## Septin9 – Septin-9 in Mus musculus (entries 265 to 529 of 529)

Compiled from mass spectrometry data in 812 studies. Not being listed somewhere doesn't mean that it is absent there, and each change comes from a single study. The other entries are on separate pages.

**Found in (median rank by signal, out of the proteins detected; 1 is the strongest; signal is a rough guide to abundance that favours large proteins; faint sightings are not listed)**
primary neurons [no. 1900 of 9200 (1 study)]
primary hepatocytes [no. 1400 of 4900 (2 studies, 1400 to 1500)]
gastric epithelial cells [no. 1400 of 4400 (1 study)]
left ventricle [no. 1500 of 4800 (5 studies, 1200 to 2200)]
hepatocytes [no. 1400 of 3900 (5 studies, 720 to 1500)]
circle of Willis [no. 1400 of 4000 (1 study)]
small mesenteric artery [no. 710 of 1100 (1 study)]
colonic mucus [no. 850 of 1500 (1 study)]
right ventricle [no. 1600 of 4900 (3 studies, 1300 to 2300)]
dorsal root ganglion macrophages [no. 960 of 1900 (1 study)]
kidney tubules [no. 1800 of 6100 (2 studies, 1300 to 2200)]
heart [no. 1500 of 4300 (24 studies, middle half 1200 to 2100)]
kidney cortex [no. 980 of 1800 (1 study)]
tendon [no. 1300 of 3000 (2 studies, 730 to 1800)]
pre-B cells [no. 1300 of 3000 (2 studies, 820 to 1800)]
colon enterocytes [no. 940 of 1500 (1 study)]
cecal submucosal edema [no. 1200 of 2100 (1 study)]
hippocampal CA pyramidal cell layer [no. 1600 of 3800 (1 study)]
inhibitory forebrain neurons [no. 1600 of 3800 (1 study)]
caudate putamen [no. 980 of 1500 (1 study)]
BV-2 cells [no. 2000 of 6000 (5 studies, 1000 to 2200)]
pancreas [no. 2300 of 7400 (2 studies, 2200 to 2300)]
colon absorptive progenitor cells [no. 1100 of 1600 (1 study)]
colon crypt stem cells [no. 1100 of 1600 (1 study)]
microglia [no. 2100 of 6000 (9 studies, middle half 1600 to 3300)]
skeletal muscle [no. 1700 of 3800 (7 studies, 760 to 2900)]
cerebellum [no. 2300 of 6300 (6 studies, 980 to 3400)]
dentate gyrus granule cell layer [no. 1800 of 3700 (1 study)]
blood plasma [no. 1400 of 2400 (1 study)]
reticulocytes [no. 1500 of 2500 (1 study)]
soleus muscle [no. 2100 of 4900 (4 studies, 860 to 2300)]
small intestine epithelium [no. 2000 of 4200 (2 studies, 1700 to 2200)]
dentate gyrus [no. 1900 of 3800 (2 studies, 1400 to 2300)]
retina [no. 2000 of 4500 (10 studies, middle half 1900 to 2200)]
muscle-tendon junction [no. 1900 of 3400 (1 study)]
saliva [no. 1700 of 2700 (1 study)]
neural retina [no. 2600 of 6200 (2 studies, 2100 to 3200)]
Purkinje cells [no. 1700 of 2600 (1 study)]
MIN6 cells [no. 2600 of 5600 (2 studies, 980 to 4200)]
full-grown oocytes [no. 2200 of 4200 (1 study)]
tibialis anterior muscle [no. 1900 of 3000 (1 study)]
pancreatic ductal adenocarcinoma xenograft (Homo sapiens with Mus musculus) [no. 1900 of 2800 (1 study)]
Paneth cells [no. 2400 of 4600 (1 study)]
Paneth cells (Mus musculus with Salmonella enterica) [no. 2500 of 4600 (1 study)]
sperm [no. 2500 of 4600 (2 studies, 2400 to 2600)]
quadriceps muscle [no. 2500 of 4200 (2 studies, 2000 to 3000)]
hippocampal graft (Homo sapiens with Mus musculus) [no. 3400 of 7600 (1 study)]
mini-oocytes [no. 3700 of 6000 (1 study)]
round spermatids [no. 3400 of 5200 (1 study)]

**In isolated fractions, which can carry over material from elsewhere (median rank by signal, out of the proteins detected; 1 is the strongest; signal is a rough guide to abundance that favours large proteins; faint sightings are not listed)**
embryonic fibroblasts, chromatin gradient fraction 4 [no. 61 of 1900 (1 study)]
embryonic fibroblasts, chromatin gradient fraction 5 [no. 39 of 570 (1 study)]
cerebral cortex, synaptic fraction [no. 88 of 1700 (1 study)]
iKras PDAC cells, OOPS organic phase [no. 140 of 2600 (1 study)]
astrocytes, culture medium [no. 230 of 3400 (1 study)]
E0771 LM2 cells, plasma membrane [no. 260 of 3300 (1 study)]
embryonic fibroblasts, chromatin gradient fraction 3 [no. 140 of 990 (1 study)]
C2C12 cells, cytoplasm [no. 400 of 6900 (1 study)]
bone marrow, cytoplasm [no. 440 of 7300 (1 study)]
brain, synaptic vesicles [no. 310 of 3100 (1 study)]
cerebral cortex, synaptoneurosomes [no. 440 of 5500 (2 studies, 420 to 460)]
brain microvessels, microvascular fragments [no. 570 of 9100 (1 study)]
small intestinal epithelial cells, cytosol [no. 430 of 4900 (1 study)]
striatum synaptosomes, synaptosomes [no. 310 of 2500 (1 study)]
liver, post-nuclear supernatant [no. 390 of 3800 (1 study)]
hippocampus, P2 membrane fraction [no. 340 of 2900 (1 study)]
T-cell blasts, T-cell immunological synaptosomes [no. 370 of 3300 (1 study)]
dermal microvascular endothelial cells, extracellular vesicles [no. 430 of 3300 (1 study)]
frontal cortex, synaptosomes [no. 410 of 3000 (1 study)]
9091 pancreatic cancer cells, culture medium [no. 400 of 2700 (1 study)]
blood serum, depleted of abundant proteins [no. 320 of 1700 (2 studies, 180 to 460)]
embryonic stem cells, nuclear extract [no. 460 of 3200 (2 studies, 250 to 670)]
brown adipose tissue, mitochondria [no. 540 of 4300 (1 study)]
brain, synaptosomes [no. 360 of 1800 (1 study)]
cerebral cortex, synaptosomes [no. 680 of 6400 (2 studies, 510 to 860)]
cortical neurons, membranes [no. 390 of 2100 (1 study)]
cytotoxic T cells, culture medium [no. 280 of 1000 (1 study)]
brain and spinal cord, myelin [no. 570 of 4400 (1 study)]
bone marrow neutrophils, neutrophil extracellular traps [no. 610 of 4600 (1 study)]
brain, synaptoneurosomes [no. 600 of 4300 (1 study)]
brain endothelial cells, culture medium [no. 420 of 2000 (1 study)]
induced regulatory T cells, cell surface [no. 460 of 2400 (1 study)]
striatum, synaptosomes [no. 860 of 7800 (1 study)]
bone marrow, membranes [no. 900 of 8500 (1 study)]
small intestinal epithelial cells, membranes [no. 790 of 6400 (1 study)]
lung, nuclear extract [no. 880 of 7400 (1 study)]
iKras PDAC cells, RNA-bound proteins (OOPS interface) [no. 490 of 2200 (1 study)]
brain, membranes [no. 660 of 3900 (3 studies, 460 to 840)]
intestinal organoids, mitochondria [no. 550 of 2700 (1 study)]
brown adipocytes, mitochondria [no. 600 of 3200 (1 study)]
hippocampus, synaptosomes [no. 590 of 3100 (5 studies, 360 to 840)]
pancreas, soluble fraction [no. 680 of 4000 (1 study)]
bone marrow neutrophils, neutrophil extracellular traps (Mus musculus with SFTS virus) [no. 700 of 4200 (1 study)]
cortical cultures, culture medium (Mus musculus with Human alphaherpesvirus 1) [no. 560 of 2600 (1 study)]
brain, mitochondria [no. 620 of 3100 (1 study)]
synaptosomes [no. 540 of 2300 (2 studies, 470 to 610)]
SCLC cells, extracellular vesicles [no. 550 of 2300 (1 study)]
MH-S cells, extracellular vesicles [no. 760 of 4300 (1 study)]
hippocampus, FACS-sorted mossy fiber synaptosomes [no. 580 of 2400 (1 study)]
liver, nuclear extract [no. 970 of 6500 (1 study)]
lung, insoluble fraction [no. 530 of 2000 (1 study)]
cortical neuron neurites, neurites [no. 810 of 4500 (1 study)]
mesothelial cells, membranes [no. 950 of 6000 (1 study)]
GT1-7 cells, mitochondria [no. 730 of 3400 (1 study)]
T-cell blasts, exosomes [no. 690 of 3100 (1 study)]
cortical cultures, culture medium [no. 630 of 2500 (1 study)]
striatum, synaptic membranes [no. 620 of 2400 (1 study)]
spleen, integral membranes [no. 610 of 2200 (1 study)]
embryonic stem cells, cytosol [no. 750 of 3300 (1 study)]
gonadal white adipocytes, culture medium [no. 1100 of 6900 (1 study)]
stem cells, chromatin [no. 880 of 4300 (1 study)]
primary myoblasts, cytoplasm [no. 850 of 3800 (1 study)]
brain endothelial cells, extracellular vesicles [no. 980 of 4900 (1 study)]
hippocampus, synaptic membranes [no. 750 of 2900 (1 study)]
early differentiated embryonic stem cells, chromatin [no. 910 of 4200 (1 study)]
embryonic stem cells, nucleus [no. 920 of 4200 (3 studies, 460 to 920)]
spinal cord, insoluble fraction [no. 880 of 3800 (1 study)]
pancreatic cancer cells, culture medium [no. 760 of 2800 (1 study)]
cancer-associated fibroblasts, culture medium [no. 840 of 3400 (1 study)]
heart left ventricle, soluble fraction [no. 920 of 3800 (1 study)]
8661 pancreatic cancer cells, culture medium [no. 790 of 2600 (1 study)]
liver, extracellular matrix [no. 820 of 2800 (1 study)]
inferior colliculus, synaptosome-enriched P2 fraction [no. 1100 of 4700 (1 study)]
mesothelial cells, cytosol [no. 1100 of 4200 (1 study)]
kidney, nuclear extract [no. 1500 of 7200 (1 study)]
GT1-7 cells, light organelle pellet [no. 1000 of 3500 (1 study)]
cortical neuron soma, soma [no. 1400 of 5800 (1 study)]
hippocampus, cytosol [no. 1600 of 7800 (1 study)]
heart, membranes [no. 1300 of 4900 (1 study)]
liver, cytoplasm [no. 1600 of 6600 (1 study)]
cerebral cortex, cytosol [no. 1800 of 8200 (1 study)]
pluripotent stem cells, chromatin [no. 1600 of 5600 (1 study)]

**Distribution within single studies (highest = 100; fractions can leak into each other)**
mesangial cells 100, glomerular endothelial cells 90, podocytes 1
spleen 100, telencephalon 81, lung 66, skeletal muscle 63, down to liver 45
brain 100, liver 61, kidney 48
thymus 100, spleen 41, lung 22, kidney 1
cultured microglia 100, BV-2 cells 69, microglia 22
cerebral cortex 100, hippocampus 88, cerebellum 39
spleen 100, brain 93, stomach 80, lung 72, down to skeletal muscle 22
sciatic nerve 100, dorsal root ganglion 74, dorsal spinal cord 36, paw skin 30
hippocampus 100, frontal cortex 85, septum 77, striatum 72, down to cerebellum 13
fractions of 4T1 cells: 2800 g pellet 100, large extracellular vesicles 82, blebbisomes 47, small extracellular vesicles 41, down to motile vesicles 16

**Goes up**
B cells purified from lymph nodes of adult C57BL/6 mice | anti-IgM (40 h) vs naive | 1.9-fold (n=3)
B cells purified from lymph nodes of adult C57BL/6 mice | anti-IgM + anti-CD40 (40 h) vs naive | 1.5-fold (n=3)
biceps femoris muscle of young mice | voluntary wheel running vs sedentary, female mice at ZT4 | 1.5-fold (n=3)
single pre-implantation mouse embryos | mTOR inhibitor (5 days) vs normal E4.5 | 2.1-fold (n=4)
brain of mice | aged vs postnatal day 25 | 1.7-fold (n=3)
colon of adult C57BL/6 mice | DSS-induced colitis vs healthy control | 1.5-fold (n=2)
decellularized extracellular matrix of colon from mice | DSS colitis day 80 vs healthy | 2.3-fold (n=5)
EpCAM+ colonic epithelial cells sorted from distal colon of C57BL/6 mice | wild-type C. rodentium-attached cells (6 dpi) vs uninfected | 1.4-fold (n=3)
epididymal visceral white adipose tissue of mice | 4 weeks high-fat diet then 4 weeks chow vs 8 weeks regular chow | 1.7-fold (n=5)
kidney of adult mice | unilateral ureteral obstruction vs sham operation | 15-fold (n=5)
liver of adult C57BL/6 mice | NRF1 knockout vs control | 2.7-fold (n=12)
matrix vesicles isolated from extracellular matrix of MC3T3-E1 mouse osteoblast cultures | day 21 vs day 7 of osteogenic differentiation | 2.6-fold (n=3)
oocyte-like cells (mini-oocytes) induced in culture from mouse embryonic stem cells vs fully grown oocytes collected from ovaries of mice | 8F mini-oocytes (day 21) vs in vivo fully grown oocytes | 6.9-fold (n=3)
oocytes isolated from mouse ovaries | postnatal day 15 vs day 10 | 5.7-fold (n=6)
pancreas of mice | cerulein-induced acute pancreatitis vs sham | 1.6-fold (n=6)
sorted blood reticulocytes of mice | Ube2h conditional knockout (Vav1-Cre) vs wild type | 1.8-fold (n=3)
sorted blood reticulocytes of mice | Maea conditional knockout (Vav1-Cre) vs wild type | 2-fold (n=2)
right ventricle of mice | Pkp2 conditional knockout vs control | 1.6-fold (n=5)
right ventricle of adult mice | high-fat diet, L-NAME and chronic hypoxia vs standard chow diet | 1.6-fold (n=4)
subcutaneous white adipose tissue of adult male C57BL/6 mice | high-fat diet vs control diet | 1.9-fold (n=6)
testis of 11-month-old male mice | human aromatase overexpression (AROM+) vs wild type | 1.7-fold (n=3)
testis of six-week-old male C57 mice | NHWD870 (4 mg/kg, 3 weeks) vs untreated | 1.5-fold (n=3)
visceral white adipose tissue of adult male C57BL/6 mice | high-fat diet vs control diet | 2.4-fold (n=6)
visceral white adipose tissue of adult male C57BL/6 mice | high-fat diet in low responders vs control diet | 2.2-fold (n=6)

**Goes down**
conditioned medium of lethally irradiated mouse 3T3-J2 fibroblast feeder cells | low-quality vs standard-quality feeder layer, medium at 6 h | 7.3-fold (n=3)
conditioned medium of lethally irradiated mouse 3T3-J2 fibroblast feeder cells | low-quality vs standard-quality feeder layer, medium at 16 h | 1.6-fold (n=3)
whole aorta of Srf-floxed mice treated with tamoxifen | smooth muscle Srf knockout vs Cre-negative control | 1.5-fold (n=6)
primary B cells from mouse lymph nodes, activated in culture | LPS + IL-4 stimulation vs naive | 1.5-fold (n=3)
B cells purified from lymph nodes of adult C57BL/6 mice | anti-CD40 + IL-4 (40 h) vs naive | 1.7-fold (n=3)
single pre-implantation mouse embryos | L-carnitine vs none, both under mTOR inhibitor for 5 days | 1.7-fold (n=4)
membrane fraction of bone marrow cells from INR leukemic mice co-cultured with bone marrow endothelial cells | Compound 27 Elovl1 inhibitor (7 days) vs vehicle | 3.7-fold (n=3)
flow-sorted bone marrow neutrophils of adult mice | Candida albicans infection (5 days) vs PBS injection | 1.6-fold (n=3)
C2C12 mouse myoblast cell lysates | Igf2 GGCT motif deletion vs wild type | 1.7-fold
conditioned serum-free medium of differentiated C2C12 myotubes | insulin (10 nM, 6 h) vs untreated | 1.6-fold (n=5)
CD8+ T cells from wild-type mice | CD3/CD28 stimulation for 48 h vs not stimulated, Foxk1 knockout | 1.5-fold (n=4)
cochleae of male BALB/c mice vs cochleae of adult male BALB/c mice | neonatal vs normal-hearing adult | 1.7-fold (n=3)
mouse embryonic fibroblasts and early iPSC colonies during reprogramming with Yamanaka factors | CYLD-deficient vs wild-type, day 4 of reprogramming | 1.6-fold (n=3)
mouse embryonic stem cells (E14TG2a) differentiated towards epiblast-like cells | 48 h of epiblast-like cell induction vs untreated | 2.4-fold (n=4)
mouse embryonic stem cells (E14TG2a) differentiated towards epiblast-like cells | 72 h of epiblast-like cell induction vs untreated | 1.9-fold (n=4)
mouse E14Tg2a embryonic stem cells | epiblast-like stem cells (72 h) vs 2iL ground state | 1.9-fold (n=3)
mouse E14Tg2a embryonic stem cells | 2iL to serum/LIF for 1 day vs 2iL | 1.5-fold (n=3)
mouse E14Tg2a embryonic stem cells | 2iL to serum/LIF for 3 days vs 2iL | 1.7-fold (n=3)
mouse E14Tg2a embryonic stem cells | CHIR99021 only (PD0325901 withdrawn) for 3 days vs 2iL | 1.5-fold (n=3)
epiblast-like cells differentiated for 48 h from mouse J1 embryonic stem cells vs naive mouse J1 embryonic stem cells cultured in 2i/LIF | epiblast-like cells (48 h differentiation) vs naive embryonic stem cells, both wild type | 3.4-fold (n=3)
mouse embryonic stem cell-derived gastruloids | 48 h vs 0 h | 1.8-fold (n=3)
inguinal white adipose tissue of adult male C57BL/6J mice | high-fat diet-induced obesity vs chow-fed control | 1.8-fold (n=5)
kidney of C57BL/6J mice | 4 weeks vs 1 week of age | 1.7-fold (n=10)
whole lenses of postnatal day 30 C57BL/6J mice vs whole lenses of postnatal day 1 C57BL/6J mice | postnatal day 30 vs postnatal day 1, wild type | 1.7-fold (n=3)
cytoplasmic fraction of livers from 3-month-old C57BL/6 mice | hepatocyte-specific Atg7 knockout vs control | 1.6-fold
mouse MH22a hepatoma cells | tirapazamine-resistant subline (kept in 5 µM tirapazamine) vs parental line | 1.4-fold (n=3)
oocyte-like cells (mini-oocytes) induced in culture from mouse embryonic stem cells vs fully grown oocytes collected from ovaries of mice | 4F mini-oocytes (day 21) vs in vivo fully grown oocytes | 2-fold (n=3)
naive CD4+ T cells purified from spleens of mice | 24 h activation with anti-CD3/CD28 vs resting, young mice | 1.8-fold (n=3)
neocortex lysate of CD-1 mice | E15.5 vs E14 | 1.7-fold (n=3)
mouse NIH-3T3 fibroblasts | valinomycin vs vehicle | 2.1-fold (n=3)
synaptic membrane fraction from striatum of mice | glutamatergic neuron-specific Fbxo7 knockout vs wild type | 2.7-fold (n=3)

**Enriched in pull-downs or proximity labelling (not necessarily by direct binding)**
immunoprecipitates from the cytoplasmic fraction of mouse B16 melanoma cells | anti-EZH2 pull-down vs IgG control | quantified only in EZH2 IP (n=3)
immunoprecipitates from brain hemispheres of newborn (P0) mice | anti-MYT1L pull-down vs IgG control, in wild-type mice | 6500-fold (n=3)
immunoprecipitates from brain hemispheres of newborn (P0) mice | anti-MYT1L pull-down vs IgG control, in heterozygous Myt1l mutant mice | 9400-fold (n=3)
immunoprecipitates from brain hemispheres of newborn (P0) mice | anti-MYT1L pull-down vs IgG control, in homozygous Myt1l mutant mice | 6900-fold (n=3)
pull-downs with recombinant human FLNc domains from lysates of differentiated mouse C2 myotubes | FLNc d18-21 pull-down vs FLNc d1-3 pull-down | 8.4-fold (n=5)
streptavidin pull-downs of TurboID-biotinylated proteins from hippocampus-cortex of adult C57BL/6J mice expressing TurboID in neurons after 5 days of biotin in drinking water | BIN1 isoform 1-TurboID vs cytosolic TurboID proximity labeling | 2.1-fold (n=9)
streptavidin pull-downs from mouse HT-22 hippocampal cells | BACE1-BirA (24 h biotin) vs sham-transfected control (48 h biotin) | quantified only in BACE1-BirA 24 h (n=3)
streptavidin pull-downs from mouse HT-22 hippocampal cells | BACE1-BirA (48 h biotin) vs sham-transfected control (48 h biotin) | quantified only in BACE1-BirA 48 h (n=3)
streptavidin pull-downs of nuclear fractions from mouse squamous cell carcinoma cells expressing FAK | Hic-5-BirA* pull-down vs BirA* empty vector pull-down | 4.6-fold (n=3)

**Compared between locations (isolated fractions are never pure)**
extracellular vesicles from mouse 4T1 breast cancer cells | MoVes vs small EVs | 2.2-fold lower (n=3)
extracellular vesicles from mouse 4T1 breast cancer cells | MoVes vs large EVs | 5.7-fold lower (n=3)
Mus musculus | isolated brain endothelial cells vs full brain tissue | 1.6-fold higher (n=4)
Mus musculus synaptic membranes | cerebellum vs hippocampus, males | 11-fold lower (n=4)
Mus musculus | cerebellum vs frontal cortex | 6.3-fold lower (n=8)
Mus musculus | GFP-positive interneurons vs GFP-negative cells, both from sham mice | 2.7-fold lower (n=6)
Mus musculus | GFP-positive interneurons vs GFP-negative cells, both sham | 9.7-fold lower (n=6)
Mus musculus | cTECs vs mTECs | 1.4-fold higher (n=3)
Mus musculus | dorsal spinal cord vs dorsal root ganglia | 2-fold lower (n=6)
Mus musculus | kidney vs brain | 2.1-fold lower (n=2)
Mus musculus | kidney vs brain | 1.7-fold lower (n=2)
Mus musculus nuclear extract | kidney vs liver, ZT4 | 1.7-fold lower (n=3)
Mus musculus nuclear extract | kidney vs liver, ZT7 | 1.8-fold lower (n=3)
Mus musculus nuclear extract | kidney vs liver, ZT10 | 1.7-fold lower (n=3)
Mus musculus | abscess vs cortex, 4 days post infection | 2.8-fold higher (n=3)
heart tissue of mice | left atrium vs left ventricle | 1.6-fold lower (n=3)
Mus musculus | liver vs brain | 1.6-fold lower (n=2)
Mus musculus | lung vs kidney | 23-fold higher (n=3)
Mus musculus membranes | lung vs liver | 2.1-fold higher (n=3)
Mus musculus | sorted mast cells vs total peritoneal exudate cells | 3.2-fold higher (n=6)
Mus musculus | podocytes vs endothelial cells | 72-fold lower (n=5)
Mus musculus | preCFU-E vs preMegE, both wild type | 2-fold lower (n=3)
Mus musculus | epithelial cell-enriched fraction vs whole jejunum tissue | 1.6-fold lower (n=9)
Mus musculus | telencephalon vs cerebellum | 1.6-fold higher (n=4)
Mus musculus | thymus vs spleen | 2-fold higher (n=3)

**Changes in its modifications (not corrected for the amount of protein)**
S228 phosphorylation (Q80UG5): isolated pancreatic islets of mice | norepinephrine (30 min) vs untreated | 1.4-fold lower (n=3)
S30 phosphorylation (Q80UG5): mouse 3T3-L1 adipocytes differentiated in culture | chronic insulin vs untreated, both insulin-stimulated | 1.9-fold higher (n=4)
S30 phosphorylation (Q80UG5): mouse 3T3-L1 adipocytes differentiated in culture | antimycin A vs untreated, both unstimulated | 1.7-fold lower (n=4)
S30 phosphorylation (Q80UG5): mouse mammary tumour cells with a conditional p38a (Mapk14) allele, SILAC-labelled cultures, phosphopeptide-enriched | p38a deletion (4-hydroxytamoxifen) vs ethanol vehicle | 1.8-fold higher (n=7)
S30 phosphorylation (Q80UG5): mouse NMuMG mammary epithelial cells stably expressing the indicated construct | full-length Fgfr2 overexpression vs GFP | 1.8-fold higher (n=4)
S30 phosphorylation (Q80UG5): mouse NMuMG mammary epithelial cells stably expressing the indicated construct | Fgfr2 lacking exon 18 overexpression vs GFP | 2.6-fold higher (n=4)
S30 phosphorylation (Q80UG5): mouse NMuMG mammary epithelial cells stably expressing the indicated construct | Fgfr2 lacking exon 18 fused to Bicc1 vs full-length Fgfr2 fused to Bicc1 | 1.9-fold higher (n=3)
S330 phosphorylation (Q80UG5): ULK1/ULK2 double knockout mouse embryonic fibroblasts | human ULK1 re-expression vs vector control, both starved in HBSS | 1.7-fold lower (n=5)
S60 phosphorylation (Q80UG5): cortex of 4-6 week-old mice | TrkC D240A;D242A knock-in vs wild type | 1.4-fold higher (n=4)
S60 phosphorylation (Q80UG5): mouse NMuMG mammary epithelial cells stably expressing the indicated construct | Fgfr2 lacking exon 18 overexpression vs GFP | 1.7-fold higher (n=4)
S80 phosphorylation (Q80UG5): mouse Ba/F3 pro-B cells expressing JAK2 | JAK2 V617F vs wild-type JAK2, both untreated | 1.9-fold lower (n=4)
S80 phosphorylation (Q80UG5): mouse embryonic fibroblast lysate immobilized on beads, on-bead in vitro kinase assay | wild-type ULK1 vs kinase-dead ULK1 | 24-fold higher (n=3)
S82 phosphorylation (Q80UG5): mouse Ba/F3 pro-B cells expressing JAK2 | JAK2 V617F vs wild-type JAK2, both untreated | 3.4-fold lower (n=4)
S85 phosphorylation (Q80UG5): left ventricle tissue of adult mice | enalapril and metoprolol vs saline, in sham-operated mice | 1.8-fold higher (n=6)
S85 phosphorylation (Q80UG5): hippocampus of 4-week-old mice | TrkC D240A;D242A knock-in vs wild type | 1.3-fold higher (n=4)
S85 phosphorylation (Q80UG5): quiescent primary lung fibroblasts from mice, grown to confluence in culture | 32 °C vs 37 °C, both in 350 mOsm/l medium | 1.5-fold higher (n=2)
S85 phosphorylation (Q80UG5): mouse NMuMG mammary epithelial cells stably expressing the indicated construct | full-length Fgfr2 overexpression vs GFP | 1.7-fold higher (n=4)
S85 phosphorylation (Q80UG5): mouse NMuMG mammary epithelial cells stably expressing the indicated construct | Fgfr2 lacking exon 18 overexpression vs GFP | 2.2-fold higher (n=4)
T143 phosphorylation (Q80UG5): 3T3-L1 adipocytes differentiated in culture from fibroblasts | BCNU and auranofin (2 h) vs untreated, both without insulin | 2.2-fold lower (n=4)
T143 phosphorylation (Q80UG5): 3T3-L1 adipocytes differentiated in culture from fibroblasts | BCNU and auranofin (2 h) vs untreated, both stimulated with insulin | 2.1-fold lower (n=4)
T143 phosphorylation (Q80UG5): mouse 3T3-L1 adipocytes differentiated in culture | TNF vs untreated, both insulin-stimulated | 1.5-fold higher (n=4)
T143 phosphorylation (Q80UG5): mouse 3T3-L1 adipocytes differentiated in culture | dexamethasone vs untreated, both unstimulated | 2.2-fold lower (n=4)
T143 phosphorylation (Q80UG5): mouse 3T3-L1 adipocytes differentiated in culture | TNF vs untreated, both unstimulated | 1.6-fold higher (n=4)
T143 phosphorylation (Q80UG5): mouse NMuMG mammary epithelial cells stably expressing the indicated construct | full-length Fgfr2 overexpression vs GFP | 2.1-fold higher (n=4)
T143 phosphorylation (Q80UG5): mouse NMuMG mammary epithelial cells stably expressing the indicated construct | Fgfr2 lacking exon 18 overexpression vs GFP | 3.1-fold higher (n=4)
T143 phosphorylation (Q80UG5): mouse NMuMG mammary epithelial cells stably expressing the indicated construct | Fgfr2 lacking exon 18 fused to Bicc1 vs full-length Fgfr2 fused to Bicc1 | 1.7-fold higher (n=3)
T49 phosphorylation (Q80UG5): mouse NIH3T3 cell clones stably expressing human Erk1 | day 3 vs day 1 after plating, wild-type Erk1 | 3-fold lower (n=3)
T49 phosphorylation (Q80UG5): mouse NIH3T3 cell clones stably expressing human Erk1 | day 3 vs day 1 after plating, Erk1 R84S | 5.5-fold lower (n=3)
T49 phosphorylation (Q80UG5): mouse NMuMG mammary epithelial cells stably expressing the indicated construct | full-length Fgfr2 overexpression vs GFP | 2.4-fold higher (n=4)
T49 phosphorylation (Q80UG5): mouse NMuMG mammary epithelial cells stably expressing the indicated construct | Fgfr2 lacking exon 18 overexpression vs GFP | 3.3-fold higher (n=4)
Y234 phosphotyrosine (Q80UG5): mouse NMuMG mammary epithelial cells stably expressing the indicated construct | Fgfr2 lacking exon 18 vs full-length Fgfr2 | 2.1-fold higher (n=3)
Y276 phosphorylation (Q80UG5): mouse NMuMG mammary epithelial cells stably expressing the indicated construct | full-length Fgfr2 overexpression vs GFP | quantified only in Fgfr2-FL (n=4)
Y276 phosphorylation (Q80UG5): mouse NMuMG mammary epithelial cells stably expressing the indicated construct | Fgfr2 lacking exon 18 overexpression vs GFP | quantified only in Fgfr2-dE18 (n=4)
Y276 phosphorylation (Q80UG5): mouse NMuMG mammary epithelial cells stably expressing the indicated construct | Fgfr2 lacking exon 18 vs full-length Fgfr2 | 2.6-fold higher (n=4)
Y388 phosphotyrosine (Q80UG5): mouse NMuMG mammary epithelial cells stably expressing the indicated construct | Fgfr2 lacking exon 18 vs full-length Fgfr2 | 1.9-fold higher (n=3)